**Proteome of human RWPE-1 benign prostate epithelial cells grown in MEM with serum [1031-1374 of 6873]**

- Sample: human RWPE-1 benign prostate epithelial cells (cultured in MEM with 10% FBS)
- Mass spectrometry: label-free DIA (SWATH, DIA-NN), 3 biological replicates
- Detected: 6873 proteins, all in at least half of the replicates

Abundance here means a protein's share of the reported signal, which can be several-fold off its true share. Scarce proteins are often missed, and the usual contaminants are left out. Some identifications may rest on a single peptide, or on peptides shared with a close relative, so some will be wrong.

rank,gene,abundance (%)
1031,TOR1AIP1,0.017
1032,USP5,0.017
1033,DDX27,0.017
1034,HACD3,0.017
1035,PREP,0.017
1036,ASPH,0.017
1037,IGF2BP3,0.017
1038,IDH3G,0.017
1039,BZW2,0.017
1040,NAA10,0.017
1041,BTF3L4,0.017
1042,TM9SF3,0.017
1043,SPTBN1,0.017
1044,SEPTIN11,0.017
1045,RTN3,0.017
1046,SF3A3,0.017
1047,PCYOX1,0.017
1048,TTC1,0.017
1049,THEM6,0.017
1050,LSM3,0.017
1051,GRPEL1,0.017
1052,VBP1,0.017
1053,COPS6,0.017
1054,SNX2,0.017
1055,ARL1,0.017
1056,MTAP,0.017
1057,CBX3,0.017
1058,EIF3I,0.017
1059,PKP1,0.017
1060,FHL2,0.017
1061,GTF2H3,0.017
1062,TCOF1,0.017
1063,RBM26,0.017
1064,DBI,0.017
1065,MCM6,0.017
1066,RNPS1,0.017
1067,SYPL1,0.017
1068,LAD1,0.017
1069,PHF5A,0.017
1070,GNAI2,0.017
1071,CHMP1B,0.017
1072,SRA1,0.017
1073,THRAP3,0.017
1074,BCAM,0.017
1075,NAMPT,0.017
1076,TMEM109,0.017
1077,NOP58,0.017
1078,GM2A,0.017
1079,SARG,0.017
1080,ITGB1,0.017
1081,GRHPR,0.017
1082,HEXB,0.017
1083,DNM2,0.017
1084,PSMD1,0.017
1085,GCA,0.017
1086,ATAD1,0.017
1087,LSS,0.017
1088,SEC24C,0.017
1089,DDX1,0.017
1090,NMT1,0.017
1091,TTN,0.017
1092,ABCF1,0.017
1093,VPS4B,0.017
1094,SF3A1,0.017
1095,CTSC,0.016
1096,SF1,0.016
1097,SAP18,0.016
1098,SCRIB,0.016
1099,CTNNBL1,0.016
1100,AKR7A2,0.016
1101,ATP6V1A,0.016
1102,ACAD9,0.016
1103,NEDD8,0.016
1104,NOLC1,0.016
1105,SERPINB13,0.016
1106,NAPA,0.016
1107,SMARCA5,0.016
1108,SLC1A5,0.016
1109,TRIM25,0.016
1110,DDX46,0.016
1111,GNAI3,0.016
1112,ZRANB2,0.016
1113,CELF1,0.016
1114,LSM7,0.016
1115,TSN,0.016
1116,FDXR,0.016
1117,RPA1,0.016
1118,NTMT1,0.016
1119,TMEM14C,0.016
1120,PTGR1,0.016
1121,AP3M1,0.016
1122,LYPLAL1,0.016
1123,MTCH1,0.016
1124,NIPSNAP3A,0.016
1125,BCCIP,0.016
1126,STMN2,0.016
1127,PSMC6,0.016
1128,NYX,0.016
1129,TMEM97,0.016
1130,CSNK2A1,0.016
1131,TUBB4A,0.016
1132,PNPT1,0.016
1133,PPP1R7,0.016
1134,TMX1,0.016
1135,B2M,0.016
1136,QARS1,0.016
1137,AIFM1,0.016
1138,CDC42,0.016
1139,COQ5,0.016
1140,DPYSL5,0.016
1141,SAMM50,0.016
1142,FBXO22,0.016
1143,PDAP1,0.016
1144,CSTF2,0.016
1145,HPRT1,0.016
1146,BCAT2,0.016
1147,MCCC1,0.016
1148,PPM1G,0.016
1149,EIF4G2,0.016
1150,PCBD1,0.016
1151,EIF2B2,0.015
1152,GORASP2,0.015
1153,CD9,0.015
1154,KIF5B,0.015
1155,LSM2,0.015
1156,ROMO1,0.015
1157,ALDH7A1,0.015
1158,SLC44A2,0.015
1159,TMED2,0.015
1160,MYG1,0.015
1161,SNRNP200,0.015
1162,WBP11,0.015
1163,SNRPA,0.015
1164,CUTC,0.015
1165,TP53I3,0.015
1166,SNX12,0.015
1167,PURA,0.015
1168,EIF3H,0.015
1169,NFKB2,0.015
1170,NDUFA4,0.015
1171,SNRPF,0.015
1172,PGLS,0.015
1173,RBBP4,0.015
1174,USO1,0.015
1175,NDUFB4,0.015
1176,PMPCA,0.015
1177,EIF4A2,0.015
1178,PCYT1A,0.015
1179,GTF2I,0.015
1180,NCBP1,0.015
1181,PDXK,0.015
1182,ATP6V0D1,0.015
1183,MGST3,0.015
1184,CAB39,0.015
1185,VARS2,0.015
1186,PITPNB,0.015
1187,NCBP2,0.015
1188,GBA1,0.015
1189,NSF,0.015
1190,STK24,0.015
1191,CKAP4,0.015
1192,PDIA4,0.015
1193,SRPRA,0.015
1194,ALG5,0.015
1195,MAP1LC3B2/MAP1LC3B,0.015
1196,FAM83H,0.015
1197,ARHGDIB,0.015
1198,PGAM5,0.015
1199,CRIP2,0.015
1200,RER1,0.015
1201,PSMD4,0.015
1202,CLNS1A,0.015
1203,CNPY2,0.015
1204,SKIC3,0.015
1205,DNM3,0.015
1206,AGL,0.015
1207,MAP2K1,0.015
1208,GAR1,0.015
1209,NIT1,0.015
1210,RIC8A,0.015
1211,FOLH1,0.015
1212,EIF2A,0.015
1213,CARS1,0.015
1214,CIAPIN1,0.015
1215,SLC25A13,0.014
1216,RDX,0.014
1217,CKAP5,0.014
1218,LYPLA2,0.014
1219,CHD4,0.014
1220,DHRS7,0.014
1221,SRRM2,0.014
1222,RADX,0.014
1223,PURB,0.014
1224,RPAP3,0.014
1225,ACIN1,0.014
1226,ARL6IP5,0.014
1227,GPS1,0.014
1228,RPA3,0.014
1229,EFTUD2,0.014
1230,TMEM43,0.014
1231,SLC2A1,0.014
1232,TMED5,0.014
1233,NOC2L,0.014
1234,TCEA1,0.014
1235,SRSF5,0.014
1236,MRPS2,0.014
1237,RPS27L,0.014
1238,YARS2,0.014
1239,RRAS2,0.014
1240,NDRG3,0.014
1241,NIPSNAP2,0.014
1242,CHORDC1,0.014
1243,GCN1,0.014
1244,UNC45A,0.014
1245,TOMM20,0.014
1246,CD47,0.014
1247,ABI1,0.014
1248,CPSF6,0.014
1249,APOOL,0.014
1250,SH3GL1,0.014
1251,EXOSC3,0.014
1252,PLIN3,0.014
1253,NDUFS2,0.014
1254,GFPT1,0.014
1255,PEPD,0.014
1256,DCTN1,0.014
1257,CHMP2A,0.014
1258,CRKL,0.014
1259,EHD4,0.014
1260,SUPT16H,0.014
1261,ACOT9,0.014
1262,PSMB8,0.014
1263,GPX1,0.014
1264,RANGAP1,0.014
1265,SLK,0.014
1266,CCAR1,0.014
1267,TMA7,0.014
1268,RRBP1,0.014
1269,MRPL1,0.014
1270,MCMBP,0.014
1271,COPS5,0.014
1272,HDAC1,0.014
1273,POR,0.014
1274,YBX3,0.014
1275,CRK,0.014
1276,GFM1,0.014
1277,RAB1A,0.014
1278,RPL18A,0.014
1279,NDUFV2,0.014
1280,REXO2,0.014
1281,NAA15,0.014
1282,CUL3,0.014
1283,PC,0.014
1284,AP2A1,0.014
1285,BAG6,0.014
1286,CLIC4,0.014
1287,LARP1,0.013
1288,COQ8A,0.013
1289,LITAF,0.013
1290,HSPA2,0.013
1291,SAR1B,0.013
1292,TPM1,0.013
1293,CLUH,0.013
1294,UBXN1,0.013
1295,NEK7,0.013
1296,COMT,0.013
1297,NNT,0.013
1298,LAMA5,0.013
1299,RPS6KA1,0.013
1300,LUZP1,0.013
1301,SLC25A22,0.013
1302,EIF1AY/EIF1AX,0.013
1303,MRRF,0.013
1304,CNIH4,0.013
1305,MAPK14,0.013
1306,PPME1,0.013
1307,TRAM1,0.013
1308,NCLN,0.013
1309,HAT1,0.013
1310,MRPS34,0.013
1311,PNPO,0.013
1312,PRKAR2A,0.013
1313,GDI1,0.013
1314,HSPA4L,0.013
1315,TMEM11,0.013
1316,RRM1,0.013
1317,LAP3,0.013
1318,EBNA1BP2,0.013
1319,TACC2,0.013
1320,PQBP1,0.013
1321,GIPC1,0.013
1322,CCAR2,0.013
1323,TIMM44,0.013
1324,GDA,0.013
1325,LGALS3BP,0.013
1326,SCAMP2,0.013
1327,TSPO,0.013
1328,AGO2,0.013
1329,CNN3,0.013
1330,COMTD1,0.013
1331,UBE2L3,0.013
1332,SFXN3,0.013
1333,STAT3,0.013
1334,CDK11B,0.013
1335,CTSB,0.013
1336,CNN2,0.013
1337,NOC3L,0.013
1338,HSPBP1,0.013
1339,BAG3,0.013
1340,ACADVL,0.013
1341,OGA,0.013
1342,PRPF6,0.013
1343,SEPTIN10,0.013
1344,IGF2BP2,0.013
1345,TMX2,0.013
1346,MMUT,0.013
1347,SCARB2,0.013
1348,M6PR,0.013
1349,SCRN1,0.013
1350,BROX,0.013
1351,SEPHS1,0.013
1352,SHTN1,0.013
1353,TNPO2,0.013
1354,SPTBN2,0.013
1355,ARHGAP1,0.013
1356,MOGS,0.013
1357,CTNNB1,0.013
1358,DNAJA1,0.013
1359,ITGB4,0.013
1360,DCPS,0.013
1361,ACBD3,0.013
1362,PHPT1,0.013
1363,ABCD3,0.013
1364,SDHD,0.013
1365,TAX1BP3,0.013
1366,COQ6,0.013
1367,BLTP2,0.013
1368,SLC7A1,0.012
1369,SYNGR2,0.012
1370,THOP1,0.012
1371,DERL1,0.012
1372,UFD1,0.012
1373,CDH1,0.012
1374,ALDH6A1,0.012